== PSMD4 – 26S proteasome non-ATPase regulatory subunit 4 in Sus scrofa ==

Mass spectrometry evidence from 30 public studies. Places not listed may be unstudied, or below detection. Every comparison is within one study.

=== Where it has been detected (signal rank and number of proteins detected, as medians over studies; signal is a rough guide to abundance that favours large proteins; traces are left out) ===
skeletal muscle	rank 400 of 3000 (1 study)
heart left ventricle	rank 600 of 3500 (1 study)
right ventricle	rank 780 of 5000 (1 study)
left ventricle	rank 770 of 5000 (1 study)
pancreas	rank 890 of 6500 (2 studies, 840 to 940)
pancreatic ductal organoids	rank 1000 of 8300 (1 study)
left atrium	rank 850 of 5200 (1 study)
right atrium	rank 900 of 5200 (1 study)
peripheral blood mononuclear cells	rank 740 of 2800 (1 study)
longissimus dorsi muscle	rank 1000 of 5100 (1 study)
liver	rank 940 of 3700 (2 studies, 880 to 1000)
pituitary gland	rank 1300 of 6400 (1 study)
lung	rank 1100 of 4600 (1 study)
granulosa cells	rank 1100 of 4300 (1 study)
airway leukocytes	rank 870 of 2400 (1 study)
endometrium	rank 1300 of 5100 (1 study)
lung	rank 1200 of 4200 (2 studies, 870 to 1500)
sperm	rank 740 of 1700 (1 study)
sperm	rank 770 of 1800 (1 study)
lung lower lobe	rank 1000 of 3200 (1 study)
lung upper lobe	rank 1100 of 2900 (1 study)
cerebral cortex	rank 1400 of 4600 (1 study)
heart	rank 1000 of 2400 (1 study)
fermented sausage (Sus scrofa with Lactococcus lactis)	rank 910 of 1900 (1 study)
anterior pituitary cells	rank 1800 of 6400 (1 study)
kidney	rank 1300 of 3300 (1 study)
IPEC-J2 cells (Sus scrofa with Salmonella enterica)	rank 1000 of 2100 (1 study)
oocytes	rank 990 of 1700 (1 study)
IPEC-J2 cells	rank 1100 of 2000 (1 study)
caudate nucleus	rank 1700 of 5100 (1 study)
vocal fold	rank 1100 of 1600 (1 study)
ileum	rank 1600 of 3300 (1 study)
distal colon	rank 1700 of 3200 (1 study)
artery	rank 1400 of 2100 (1 study)
breast	rank 1500 of 2200 (1 study)
stomach fundus	rank 1600 of 2400 (1 study)
stomach pylorus	rank 1800 of 3000 (1 study)
cecum	rank 2300 of 3500 (1 study)
duodenum	rank 2300 of 3500 (1 study)

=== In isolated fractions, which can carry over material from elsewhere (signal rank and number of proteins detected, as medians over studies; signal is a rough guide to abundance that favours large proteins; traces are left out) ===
liver, microsomes	rank 410 of 1600 (1 study)

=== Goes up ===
longissimus dorsi muscle of large-body Lijiang pigs | 6 months vs 0 months old, large-body Lijiang pigs | 1.6-fold (n=3)
longissimus dorsi muscle of small-body Lijiang pigs | 6 months vs 0 months old, small-body Lijiang pigs | 1.6-fold (n=3)